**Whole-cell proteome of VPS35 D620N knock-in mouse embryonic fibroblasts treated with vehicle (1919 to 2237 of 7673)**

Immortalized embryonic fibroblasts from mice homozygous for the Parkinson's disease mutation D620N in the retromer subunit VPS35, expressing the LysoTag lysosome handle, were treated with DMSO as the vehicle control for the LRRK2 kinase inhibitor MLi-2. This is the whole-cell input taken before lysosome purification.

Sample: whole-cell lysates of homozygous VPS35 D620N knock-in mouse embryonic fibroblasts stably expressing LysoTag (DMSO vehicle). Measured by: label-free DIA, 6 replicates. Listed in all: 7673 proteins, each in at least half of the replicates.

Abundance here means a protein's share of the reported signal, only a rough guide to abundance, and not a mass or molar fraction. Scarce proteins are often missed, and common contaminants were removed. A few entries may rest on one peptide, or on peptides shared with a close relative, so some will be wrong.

1919. Adnp – Activity-dependent neuroprotector homeobox protein [Q9Z103] [72 ppm]
1920. Stx7 – Syntaxin-7 [O70439] [72 ppm]
1921. Atp6v1h – V-type proton ATPase subunit H [Q8BVE3] [72 ppm]
1922. Hgsnat – Heparan-alpha-glucosaminide N-acetyltransferase [Q3UDW8] [72 ppm]
1923. Nap1l4 – Nucleosome assembly protein 1-like 4 [Q78ZA7] [72 ppm]
1924. Cast – Calpastatin [P51125] [72 ppm]
1925. Rab31 – Ras-related protein Rab-31 [Q921E2] [72 ppm]
1926. Sccpdh – Saccharopine dehydrogenase-like oxidoreductase [Q8R127] [72 ppm]
1927. Ddx54 – ATP-dependent RNA helicase DDX54 [Q8K4L0] [72 ppm]
1928. Naa10 – N-alpha-acetyltransferase 10 [Q9QY36] [72 ppm]
1929. Ik – Protein Red [Q9Z1M8] [72 ppm]
1930. Kirrel1 – Kin of IRRE-like protein 1 [Q80W68] [72 ppm]
1931. Tsn – Translin [Q62348] [72 ppm]
1932. Eno3 – Beta-enolase [P21550] [72 ppm]
1933. Nufip2 – FMR1-interacting protein NUFIP2 [Q5F2E7] [72 ppm]
1934. Cpsf3 – Cleavage and polyadenylation specificity factor subunit 3 [Q9QXK7] [72 ppm]
1935. Bri3bp – BRI3-binding protein [Q8BXV2] [72 ppm]
1936. Poglut1 – Protein O-glucosyltransferase 1 [Q8BYB9] [72 ppm]
1937. Retreg3 – Reticulophagy regulator 3 [Q9CQV4] [72 ppm]
1938. Ezr – Ezrin [P26040] [72 ppm]
1939. Uap1l1 – UDP-N-acetylhexosamine pyrophosphorylase-like protein 1 [Q3TW96] [72 ppm]
1940. Nop14 – Nucleolar protein 14 [Q8R3N1] [72 ppm]
1941. Vkorc1l1 – Vitamin K epoxide reductase complex subunit 1-like protein 1 [Q6TEK5] [72 ppm]
1942. Dhx36 – ATP-dependent DNA/RNA helicase DHX36 [Q8VHK9] [71 ppm]
1943. Btf3l4 – Transcription factor BTF3 homolog 4 [Q9CQH7] [71 ppm]
1944. Ube2z – Ubiquitin-conjugating enzyme E2 Z [Q3UE37] [71 ppm]
1945. Fhod1 – FH1/FH2 domain-containing protein 1 [Q6P9Q4] [71 ppm]
1946. Nfu1 – NFU1 iron-sulfur cluster scaffold homolog, mitochondrial [Q9QZ23] [71 ppm]
1947. Ndst1 – Bifunctional heparan sulfate N-deacetylase/N-sulfotransferase 1 [Q3UHN9] [71 ppm]
1948. Sardh – Sarcosine dehydrogenase, mitochondrial [Q99LB7] [71 ppm]
1949. Etfdh – Electron transfer flavoprotein-ubiquinone oxidoreductase, mitochondrial [Q921G7] [71 ppm]
1950. Setd3 – Actin-histidine N-methyltransferase [Q91WC0] [71 ppm]
1951. Psme2 – Proteasome activator complex subunit 2 [P97372] [71 ppm]
1952. Ap1m1 – AP-1 complex subunit mu-1 [P35585] [71 ppm]
1953. Scarb2 – Lysosome membrane protein 2 [O35114] [71 ppm]
1954. Nup214 – Nuclear pore complex protein Nup214 [Q80U93] [71 ppm]
1955. Tpbg – Trophoblast glycoprotein [Q9Z0L0] [71 ppm]
1956. Adgre5 – Adhesion G protein-coupled receptor E5 [Q9Z0M6] [71 ppm]
1957. Jup – Junction plakoglobin [Q02257] [71 ppm]
1958. Mrpl11 – Large ribosomal subunit protein uL11m [Q9CQF0] [71 ppm]
1959. Emc8 – ER membrane protein complex subunit 8 [O70378] [71 ppm]
1960. Sin3a – Paired amphipathic helix protein Sin3a [Q60520] [71 ppm]
1961. Mrps27 – Small ribosomal subunit protein mS27 [Q8BK72] [71 ppm]
1962. Grb2 – Growth factor receptor-bound protein 2 [Q60631] [70 ppm]
1963. Rab9a – Ras-related protein Rab-9A [Q9R0M6] [70 ppm]
1964. Wnk1 – Serine/threonine-protein kinase WNK1 [P83741] [70 ppm]
1965. Afg3l2 – Mitochondrial inner membrane m-AAA protease component AFG3L2 [Q8JZQ2] [70 ppm]
1966. Cetn2 – Centrin-2 [Q9R1K9] [70 ppm]
1967. Nbn – Nibrin [Q9R207] [70 ppm]
1968. Hat1 – Histone acetyltransferase type B catalytic subunit [Q8BY71] [70 ppm]
1969. Mrps18a – Large ribosomal subunit protein mL66 [Q99N85] [70 ppm]
1970. Nup43 – Nucleoporin Nup43 [P59235] [70 ppm]
1971. Prkca – Protein kinase C alpha type [P20444] [70 ppm]
1972. Tmem115 – Transmembrane protein 115 [Q9WUH1] [70 ppm]
1973. Fads3 – Fatty acid desaturase 3 [Q9JJE7] [70 ppm]
1974. Tmx2 – Thioredoxin-related transmembrane protein 2 [Q9D710] [70 ppm]
1975. Mia3 – Transport and Golgi organization protein 1 homolog [Q8BI84] [69 ppm]
1976. Huwe1 – E3 ubiquitin-protein ligase HUWE1 [Q7TMY8] [69 ppm]
1977. Fdft1 – Squalene synthase [P53798] [69 ppm]
1978. Smg8 – Nonsense-mediated mRNA decay factor SMG8 [Q8VE18] [69 ppm]
1979. Trip12 – E3 ubiquitin-protein ligase TRIP12 [G5E870] [69 ppm]
1980. Fkbp8 – Peptidyl-prolyl cis-trans isomerase FKBP8 [O35465] [69 ppm]
1981. Erlin1 – Erlin-1 [Q91X78] [69 ppm]
1982. Nfic – Nuclear factor 1 C-type [P70255] [69 ppm]
1983. Adam10 – Disintegrin and metalloproteinase domain-containing protein 10 [O35598] [69 ppm]
1984. Dysf – Dysferlin [Q9ESD7] [69 ppm]
1985. Poglut3 – Protein O-glucosyltransferase 3 [G5E897] [69 ppm]
1986. Fkbp7 – Peptidyl-prolyl cis-trans isomerase FKBP7 [O54998] [69 ppm]
1987. Obsl1 – Obscurin-like protein 1 [D3YYU8] [69 ppm]
1988. Dnm3 – Dynamin-3 [Q8BZ98] [69 ppm]
1989. Mrpl37 – Large ribosomal subunit protein mL37 [Q921S7] [69 ppm]
1990. Eps15l1 – Epidermal growth factor receptor substrate 15-like 1 [Q60902] [69 ppm]
1991. Rheb – GTP-binding protein Rheb [Q921J2] [69 ppm]
1992. Nploc4 – Nuclear protein localization protein 4 homolog [P60670] [69 ppm]
1993. Qdpr – Dihydropteridine reductase [Q8BVI4] [69 ppm]
1994. Emc7 – Endoplasmic reticulum membrane protein complex subunit 7 [Q9EP72] [69 ppm]
1995. Nup58 – Nucleoporin p58/p45 [Q8R332] [69 ppm]
1996. Prpf4 – U4/U6 small nuclear ribonucleoprotein Prp4 [Q9DAW6] [69 ppm]
1997. Nup37 – Nucleoporin Nup37 [Q9CWU9] [69 ppm]
1998. Tmem263 – Transmembrane protein 263 [Q9DAM7] [68 ppm]
1999. Mapk3 – Mitogen-activated protein kinase 3 [Q63844] [68 ppm]
2000. Syne3 – Nesprin-3 [Q4FZC9] [68 ppm]
2001. Apmap – Adipocyte plasma membrane-associated protein [Q9D7N9] [68 ppm]
2002. Col18a1 – Collagen alpha-1(XVIII) chain [P39061] [68 ppm]
2003. Wls – Protein wntless homolog [Q6DID7] [68 ppm]
2004. Ipo9 – Importin-9 [Q91YE6] [68 ppm]
2005. Tspan31 – Tetraspanin-31 [Q9CQ88] [68 ppm]
2006. Mccc1 – Methylcrotonoyl-CoA carboxylase subunit alpha, mitochondrial [Q99MR8] [68 ppm]
2007. Sf3b4 – Splicing factor 3B subunit 4 [Q8QZY9] [68 ppm]
2008. Igsf10 – Immunoglobulin superfamily member 10 [Q3V1M1] [68 ppm]
2009. Larp7 – La-related protein 7 [Q05CL8] [68 ppm]
2010. Ago2 – Protein argonaute-2 [Q8CJG0] [68 ppm]
2011. Blvra – Biliverdin reductase A [Q9CY64] [68 ppm]
2012. Crlf1 – Cytokine receptor-like factor 1 [Q9JM58] [68 ppm]
2013. Dmxl1 – DmX-like protein 1 [Q6PNC0] [68 ppm]
2014. Dcaf13 – DDB1- and CUL4-associated factor 13 [Q6PAC3] [68 ppm]
2015. Ndufs5 – NADH dehydrogenase [ubiquinone] iron-sulfur protein 5 [Q99LY9] [68 ppm]
2016. Ddx3y – ATP-dependent RNA helicase DDX3Y [Q62095] [68 ppm]
2017. Ror2 – Tyrosine-protein kinase transmembrane receptor ROR2 [Q9Z138] [68 ppm]
2018. Sumf2 – Inactive C-alpha-formylglycine-generating enzyme 2 [Q8BPG6] [68 ppm]
2019. Exosc5 – Exosome complex component RRP46 [Q9CRA8] [68 ppm]
2020. Exosc2 – Exosome complex component RRP4 [Q8VBV3] [67 ppm]
2021. Mrps25 – Small ribosomal subunit protein mS25 [Q9D125] [67 ppm]
2022. Mrpl1 – Large ribosomal subunit protein uL1m [Q99N96] [67 ppm]
2023. Xab2 – Pre-mRNA-splicing factor SYF1 [Q9DCD2] [67 ppm]
2024. Vps35l – VPS35 endosomal protein-sorting factor-like [Q8BWQ6] [67 ppm]
2025. Atxn2 – Ataxin-2 [O70305] [67 ppm]
2026. Nol7 – U3 small nucleolar RNA-associated protein NOL7 [Q9D7Z3] [67 ppm]
2027. Slx9 – Ribosome biogenesis protein SLX9 homolog [P58468] [67 ppm]
2028. Rock2 – Rho-associated protein kinase 2 [P70336] [67 ppm]
2029. Sorbs1 – Sorbin and SH3 domain-containing protein 1 [Q62417] [67 ppm]
2030. Acad8 – Isobutyryl-CoA dehydrogenase, mitochondrial [Q9D7B6] [67 ppm]
2031. Alcam – CD166 antigen [Q61490] [67 ppm]
2032. Trmt1l – tRNA (guanine(27)-N(2))-dimethyltransferase [A2RSY6] [67 ppm]
2033. Plcd1 – 1-phosphatidylinositol 4,5-bisphosphate phosphodiesterase delta-1 [Q8R3B1] [67 ppm]
2034. Wasf2 – Actin-binding protein WASF2 [Q8BH43] [67 ppm]
2035. Sub1 – Activated RNA polymerase II transcriptional coactivator p15 [P11031] [67 ppm]
2036. Ehbp1l1 – EH domain-binding protein 1-like protein 1 [Q99MS7] [67 ppm]
2037. Fam210a – Protein FAM210A [Q8BGY7] [67 ppm]
2038. Xpnpep1 – Xaa-Pro aminopeptidase 1 [Q6P1B1] [67 ppm]
2039. Lmod1 – Leiomodin-1 [Q8BVA4] [67 ppm]
2040. Ctsz – Cathepsin Z [Q9WUU7] [67 ppm]
2041. Cdc16 – Cell division cycle protein 16 homolog [Q8R349] [66 ppm]
2042. Tmx4 – Thioredoxin-related transmembrane protein 4 [Q8C0L0] [66 ppm]
2043. Ube4b – Ubiquitin conjugation factor E4 B [Q9ES00] [66 ppm]
2044. Slc12a4 – Solute carrier family 12 member 4 [Q9JIS8] [66 ppm]
2045. Cmpk1 – UMP-CMP kinase [Q9DBP5] [66 ppm]
2046. Appl2 – DCC-interacting protein 13-beta [Q8K3G9] [66 ppm]
2047. Sh3gl1 – Endophilin-A2 [Q62419] [66 ppm]
2048. Psme3 – Proteasome activator complex subunit 3 [P61290] [66 ppm]
2049. Rpa2 – Replication protein A 32 kDa subunit [Q62193] [66 ppm]
2050. Specc1 – Cytospin-B [Q5SXY1] [66 ppm]
2051. Nln – Neurolysin, mitochondrial [Q91YP2] [66 ppm]
2052. Stom – Stomatin [P54116] [66 ppm]
2053. Dap3 – Small ribosomal subunit protein mS29 [Q9ER88] [66 ppm]
2054. Aspn – Asporin [Q99MQ4] [66 ppm]
2055. Dnajb4 – DnaJ homolog subfamily B member 4 [Q9D832] [66 ppm]
2056. Mrps7 – Small ribosomal subunit protein uS7m [Q80X85] [66 ppm]
2057. Lypla1 – Acyl-protein thioesterase 1 [P97823] [66 ppm]
2058. Dnajc9 – DnaJ homolog subfamily C member 9 [Q91WN1] [66 ppm]
2059. Hectd1 – E3 ubiquitin-protein ligase HECTD1 [Q69ZR2] [66 ppm]
2060. Abcb10 – ATP-binding cassette sub-family B member 10, mitochondrial [Q9JI39] [66 ppm]
2061. Ubxn1 – UBX domain-containing protein 1 [Q922Y1] [66 ppm]
2062. Abracl – Costars family protein ABRACL [Q4KML4] [65 ppm]
2063. Tamm41 – Phosphatidate cytidylyltransferase, mitochondrial [Q3TUH1] [65 ppm]
2064. Mrpl4 – Large ribosomal subunit protein uL4m [Q9DCU6] [65 ppm]
2065. Ddx51 – ATP-dependent RNA helicase DDX51 [Q6P9R1] [65 ppm]
2066. Prpf38a – Pre-mRNA-splicing factor 38A [Q4FK66] [65 ppm]
2067. Wdr3 – WD repeat-containing protein 3 [Q8BHB4] [65 ppm]
2068. C1d – Nuclear nucleic acid-binding protein C1D [O35473] [65 ppm]
2069. Pgp – Glycerol-3-phosphate phosphatase [Q8CHP8] [65 ppm]
2070. Wdr11 – WD repeat-containing protein 11 [Q8K1X1] [65 ppm]
2071. Eif1a – Eukaryotic translation initiation factor 1A [Q60872] [65 ppm]
2072. Nfix – Nuclear factor 1 X-type [P70257] [65 ppm]
2073. Ecm1 – Extracellular matrix protein 1 [Q61508] [65 ppm]
2074. Msrb3 – Methionine-R-sulfoxide reductase B3, mitochondrial [Q8BU85] [65 ppm]
2075. Aatf – Protein AATF [Q9JKX4] [65 ppm]
2076. Rdh10 – Retinol dehydrogenase 10 [Q8VCH7] [65 ppm]
2077. Prkar2b – cAMP-dependent protein kinase type II-beta regulatory subunit [P31324] [65 ppm]
2078. Cr1l – Complement component receptor 1-like protein [Q64735] [65 ppm]
2079. Ppfibp1 – Liprin-beta-1 [Q8C8U0] [65 ppm]
2080. Urb1 – Nucleolar pre-ribosomal-associated protein 1 [Q571H0] [65 ppm]
2081. Ctnnbl1 – Beta-catenin-like protein 1 [Q9CWL8] [65 ppm]
2082. Mmut – Methylmalonyl-CoA mutase, mitochondrial [P16332] [65 ppm]
2083. Mrpl17 – Large ribosomal subunit protein bL17m [Q9D8P4] [64 ppm]
2084. Gfpt1 – Glutamine--fructose-6-phosphate aminotransferase [isomerizing] 1 [P47856] [64 ppm]
2085. Mrpl28 – Large ribosomal subunit protein bL28m [Q9D1B9] [64 ppm]
2086. Slc7a6 – Y+L amino acid transporter 2 [Q8BGK6] [64 ppm]
2087. Ostf1 – Osteoclast-stimulating factor 1 [Q62422] [64 ppm]
2088. Sltm – SAFB-like transcription modulator [Q8CH25] [64 ppm]
2089. Med13l – Mediator of RNA polymerase II transcription subunit 13-like [Q6JPI3] [64 ppm]
2090. Efhd2 – EF-hand domain-containing protein D2 [Q9D8Y0] [64 ppm]
2091. Hgs – Hepatocyte growth factor-regulated tyrosine kinase substrate [Q99LI8] [64 ppm]
2092. Gtf3c1 – General transcription factor 3C polypeptide 1 [Q8K284] [64 ppm]
2093. Gnl2 – Nucleolar GTP-binding protein 2 [Q99LH1] [64 ppm]
2094. Ttc21b – Tetratricopeptide repeat protein 21B [Q0HA38] [64 ppm]
2095. Snrpb2 – U2 small nuclear ribonucleoprotein B'' [Q9CQI7] [64 ppm]
2096. Nipsnap2 – Protein NipSnap homolog 2 [O55126] [64 ppm]
2097. Prrc2a – Protein PRRC2A [Q7TSC1] [64 ppm]
2098. Tsnax – Translin-associated protein X [Q9QZE7] [64 ppm]
2099. Exosc1 – Exosome complex component CSL4 [Q9DAA6] [64 ppm]
2100. Rbm28 – RNA-binding protein 28 [Q8CGC6] [64 ppm]
2101. Rcl1 – RNA 3'-terminal phosphate cyclase-like protein [Q9JJT0] [64 ppm]
2102. Tmem70 – Transmembrane protein 70, mitochondrial [Q921N7] [64 ppm]
2103. Zc3h4 – Zinc finger CCCH domain-containing protein 4 [Q6ZPZ3] [64 ppm]
2104. Ilvbl – 2-hydroxyacyl-CoA lyase 2 [Q8BU33] [64 ppm]
2105. Lsm14a – Protein LSM14 homolog A [Q8K2F8] [64 ppm]
2106. Ints11 – Integrator complex subunit 11 [Q9CWS4] [64 ppm]
2107. Ppan – Suppressor of SWI4 1 homolog [Q91YU8] [64 ppm]
2108. Fam98a – Protein FAM98A [Q3TJZ6] [64 ppm]
2109. Glyr1 – Cytokine-like nuclear factor N-PAC [Q922P9] [64 ppm]
2110. Romo1 – Reactive oxygen species modulator 1 [P60603] [64 ppm]
2111. Trmt112 – Multifunctional methyltransferase subunit TRM112-like protein [Q9DCG9] [63 ppm]
2112. Plod2 – Procollagen-lysine,2-oxoglutarate 5-dioxygenase 2 [Q9R0B9] [63 ppm]
2113. Zdhhc20 – Palmitoyltransferase ZDHHC20 [Q5Y5T1] [63 ppm]
2114. Gstm1 – Glutathione S-transferase Mu 1 [P10649] [63 ppm]
2115. Pak1ip1 – p21-activated protein kinase-interacting protein 1 [Q9DCE5] [63 ppm]
2116. Cebpz – CCAAT/enhancer-binding protein zeta [P53569] [63 ppm]
2117. Exoc3 – Exocyst complex component 3 [Q6KAR6] [63 ppm]
2118. Xpo5 – Exportin-5 [Q924C1] [63 ppm]
2119. Pxn – Paxillin [Q8VI36] [63 ppm]
2120. Wdr5 – WD repeat-containing protein 5 [P61965] [63 ppm]
2121. Pitpna – Phosphatidylinositol transfer protein alpha isoform [P53810] [63 ppm]
2122. Prss23 – Serine protease 23 [Q9D6X6] [63 ppm]
2123. Ctbp1 – C-terminal-binding protein 1 [O88712] [63 ppm]
2124. Naga – Alpha-N-acetylgalactosaminidase [Q9QWR8] [63 ppm]
2125. Nutf2 – Nuclear transport factor 2 [P61971] [63 ppm]
2126. Slc27a3 – Long-chain fatty acid transport protein 3 [O88561] [63 ppm]
2127. Plk1 – Serine/threonine-protein kinase PLK1 [Q07832] [63 ppm]
2128. Eif2s3y – Eukaryotic translation initiation factor 2 subunit 3, Y-linked [Q9Z0N2] [63 ppm]
2129. Itga6 – Integrin alpha-6 [Q61739] [63 ppm]
2130. Gdi1 – Rab GDP dissociation inhibitor alpha [P50396] [63 ppm]
2131. Myh14 – Myosin-14 [Q6URW6] [63 ppm]
2132. Pla2g4a – Cytosolic phospholipase A2 [P47713] [63 ppm]
2133. Actr1b – Beta-centractin [Q8R5C5] [63 ppm]
2134. Fuca1 – Tissue alpha-L-fucosidase [Q99LJ1] [63 ppm]
2135. Mrpl10 – Large ribosomal subunit protein uL10m [Q3TBW2] [63 ppm]
2136. Spns1 – Protein spinster homolog 1 [Q8R0G7] [63 ppm]
2137. Pigx – GPI alpha-1,4-mannosyltransferase I, stabilizing subunit [Q99LV7] [63 ppm]
2138. Myo9b – Unconventional myosin-IXb [Q9QY06] [62 ppm]
2139. Macf1 – Microtubule-actin cross-linking factor 1, isoforms 1/2/3/4 [Q9QXZ0] [62 ppm]
2140. Gnaq – Guanine nucleotide-binding protein G(q) subunit alpha [P21279] [62 ppm]
2141. Bst2 – Bone marrow stromal antigen 2 [Q8R2Q8] [62 ppm]
2142. Bzw2 – eIF5-mimic protein 1 [Q91VK1] [62 ppm]
2143. Morf4l2 – Mortality factor 4-like protein 2 [Q9R0Q4] [62 ppm]
2144. Aga – N(4)-(beta-N-acetylglucosaminyl)-L-asparaginase [Q64191] [62 ppm]
2145. Kdm2a – Lysine-specific demethylase 2A [P59997] [62 ppm]
2146. Cstf1 – Cleavage stimulation factor subunit 1 [Q99LC2] [62 ppm]
2147. Pus7 – Pseudouridylate synthase 7 homolog [Q91VU7] [62 ppm]
2148. Tsg101 – Tumor susceptibility gene 101 protein [Q61187] [62 ppm]
2149. Wdr77 – Methylosome protein WDR77 [Q99J09] [62 ppm]
2150. Usp24 – Ubiquitin carboxyl-terminal hydrolase 24 [B1AY13] [62 ppm]
2151. Tubg1 – Tubulin gamma-1 chain [P83887] [62 ppm]
2152. Wdr6 – tRNA (34-2'-O)-methyltransferase regulator WDR6 [Q99ME2] [62 ppm]
2153. Kdsr – 3-ketodihydrosphingosine reductase [Q6GV12] [62 ppm]
2154. Dpy19l1 – Protein C-mannosyl-transferase DPY19L1 [A6X919] [62 ppm]
2155. Parp3 – Protein mono-ADP-ribosyltransferase PARP3 [Q3ULW8] [62 ppm]
2156. Bltp3b – Bridge-like lipid transfer protein family member 3B [A2RSJ4] [62 ppm]
2157. Tp53bp1 – TP53-binding protein 1 [P70399] [62 ppm]
2158. Mrpl19 – Large ribosomal subunit protein bL19m [Q9D338] [62 ppm]
2159. Smarcd2 – SWI/SNF-related matrix-associated actin-dependent regulator of chromatin subfamily D member 2 [Q99JR8] [62 ppm]
2160. Polr2h – DNA-directed RNA polymerases I, II, and III subunit RPABC3 [Q923G2] [62 ppm]
2161. Alg2 – Alpha-1,3/1,6-mannosyltransferase ALG2 [Q9DBE8] [62 ppm]
2162. Iws1 – Protein IWS1 homolog [Q8C1D8] [62 ppm]
2163. Rbm42 – RNA-binding protein 42 [Q91V81] [62 ppm]
2164. Mxra8 – Matrix remodeling-associated protein 8 [Q9DBV4] [62 ppm]
2165. Limd1 – LIM domain-containing protein 1 [Q9QXD8] [62 ppm]
2166. Seh1l – Nucleoporin SEH1 [Q8R2U0] [62 ppm]
2167. Fbln5 – Fibulin-5 [Q9WVH9] [62 ppm]
2168. Pkn2 – Serine/threonine-protein kinase N2 [Q8BWW9] [62 ppm]
2169. Rap2b – Ras-related protein Rap-2b [P61226] [62 ppm]
2170. Rrp15 – RRP15-like protein [Q9CYX7] [62 ppm]
2171. Echdc2 – Enoyl-CoA hydratase domain-containing protein 2, mitochondrial [Q3TLP5] [61 ppm]
2172. Pex14 – Peroxisomal membrane protein PEX14 [Q9R0A0] [61 ppm]
2173. Ddx24 – ATP-dependent RNA helicase DDX24 [Q9ESV0] [61 ppm]
2174. Nes – Nestin [Q6P5H2] [61 ppm]
2175. Ivd – Isovaleryl-CoA dehydrogenase, mitochondrial [Q9JHI5] [61 ppm]
2176. Aebp1 – Adipocyte enhancer-binding protein 1 [Q640N1] [61 ppm]
2177. Map3k20 – Mitogen-activated protein kinase kinase kinase 20 [Q9ESL4] [61 ppm]
2178. Sympk – Symplekin [Q80X82] [61 ppm]
2179. Rcn2 – Reticulocalbin-2 [Q8BP92] [61 ppm]
2180. Pcca – Propionyl-CoA carboxylase alpha chain, mitochondrial [Q91ZA3] [61 ppm]
2181. Memo1 – Protein MEMO1 [Q91VH6] [61 ppm]
2182. Jak1 – Tyrosine-protein kinase JAK1 [P52332] [61 ppm]
2183. Mrpl39 – Large ribosomal subunit protein mL39 [Q9JKF7] [61 ppm]
2184. Exosc3 – Exosome complex component RRP40 [Q7TQK4] [61 ppm]
2185. Dpp7 – Dipeptidyl peptidase 2 [Q9ET22] [61 ppm]
2186. Lsm12 – Protein LSM12 [Q9D0R8] [61 ppm]
2187. Myo5a – Unconventional myosin-Va [Q99104] [61 ppm]
2188. Oxa1l – Mitochondrial inner membrane protein OXA1L [Q8BGA9] [61 ppm]
2189. Palm – Paralemmin-1 [Q9Z0P4] [61 ppm]
2190. Ppp3ca – Protein phosphatase 3 catalytic subunit alpha [P63328] [61 ppm]
2191. Ncam1 – Neural cell adhesion molecule 1 [P13595] [61 ppm]
2192. Htra2 – Serine protease HTRA2, mitochondrial [Q9JIY5] [61 ppm]
2193. Hmgcl – Hydroxymethylglutaryl-CoA lyase, mitochondrial [P38060] [61 ppm]
2194. Pc – Pyruvate carboxylase, mitochondrial [Q05920] [61 ppm]
2195. Mrpl24 – Large ribosomal subunit protein uL24m [Q9CQ06] [61 ppm]
2196. Bag3 – BAG family molecular chaperone regulator 3 [Q9JLV1] [61 ppm]
2197. Nup54 – Nuclear pore complex protein Nup54 [Q8BTS4] [60 ppm]
2198. Dbi – Acyl-CoA-binding protein [P31786] [60 ppm]
2199. Slc11a2 – Natural resistance-associated macrophage protein 2 [P49282] [60 ppm]
2200. Rexo4 – RNA exonuclease 4 [Q6PAQ4] [60 ppm]
2201. Slc38a4 – Sodium-coupled neutral amino acid transporter 4 [Q8R1S9] [60 ppm]
2202. Ddx56 – Probable ATP-dependent RNA helicase DDX56 [Q9D0R4] [60 ppm]
2203. Zfp36l2 – mRNA decay activator protein ZFP36L2 [P23949] [60 ppm]
2204. Dync1i2 – Cytoplasmic dynein 1 intermediate chain 2 [O88487] [60 ppm]
2205. Tead1 – Transcriptional enhancer factor TEF-1 [P30051] [60 ppm]
2206. Ttll12 – Tubulin--tyrosine ligase-like protein 12 [Q3UDE2] [60 ppm]
2207. Lmf2 – Lipase maturation factor 2 [Q8C3X8] [60 ppm]
2208. Utp6 – U3 small nucleolar RNA-associated protein 6 homolog [Q8VCY6] [60 ppm]
2209. Pxdn – Peroxidasin homolog [Q3UQ28] [60 ppm]
2210. Wdr26 – WD repeat-containing protein 26 [Q8C6G8] [60 ppm]
2211. Gpaa1 – GPI-anchor transamidase component GPAA1 [Q9WTK3] [60 ppm]
2212. Iscu – Iron-sulfur cluster assembly enzyme ISCU [Q9D7P6] [60 ppm]
2213. Strn3 – Striatin-3 [Q9ERG2] [60 ppm]
2214. Afg2a – ATPase family gene 2 protein homolog A [Q3UMC0] [60 ppm]
2215. Mrpl38 – Large ribosomal subunit protein mL38 [Q8K2M0] [59 ppm]
2216. Micos13 – MICOS complex subunit MIC13 [Q8R404] [59 ppm]
2217. Mgat1 – Alpha-1,3-mannosyl-glycoprotein 2-beta-N-acetylglucosaminyltransferase [P27808] [59 ppm]
2218. Rab5b – Ras-related protein Rab-5B [P61021] [59 ppm]
2219. Pbdc1 – Protein PBDC1 [Q9D0B6] [59 ppm]
2220. Bin1 – Myc box-dependent-interacting protein 1 [O08539] [59 ppm]
2221. Crkl – Crk-like protein [P47941] [59 ppm]
2222. Bpnt1 – 3'(2'),5'-bisphosphate nucleotidase 1 [Q9Z0S1] [59 ppm]
2223. Carm1 – Histone-arginine methyltransferase CARM1 [Q9WVG6] [59 ppm]
2224. Utp15 – U3 small nucleolar RNA-associated protein 15 homolog [Q8C7V3] [59 ppm]
2225. Mpdu1 – Mannose-P-dolichol utilization defect 1 protein [Q9R0Q9] [59 ppm]
2226. Svil – Supervillin [Q8K4L3] [59 ppm]
2227. Bag6 – Large proline-rich protein BAG6 [Q9Z1R2] [59 ppm]
2228. Ppp6c – Serine/threonine-protein phosphatase 6 catalytic subunit [Q9CQR6] [59 ppm]
2229. Slc25a13 – Electrogenic aspartate/glutamate antiporter SLC25A13, mitochondrial [Q9QXX4] [59 ppm]
2230. Mrpl41 – Large ribosomal subunit protein mL41 [Q9CQN7] [59 ppm]
2231. Prp4k – Serine/threonine-protein kinase PRP4 homolog [Q61136] [59 ppm]
2232. Pald1 – Paladin [P70261] [59 ppm]
2233. Ppp2r5c – Serine/threonine-protein phosphatase 2A 56 kDa regulatory subunit gamma isoform [Q60996] [59 ppm]
2234. Rpp30 – Ribonuclease P protein subunit p30 [O88796] [59 ppm]
2235. Ppp1r8 – Nuclear inhibitor of protein phosphatase 1 [Q8R3G1] [59 ppm]
2236. Tars2 – Threonine--tRNA ligase, mitochondrial [Q3UQ84] [59 ppm]
2237. Fbln1 – Fibulin-1 [Q08879] [59 ppm]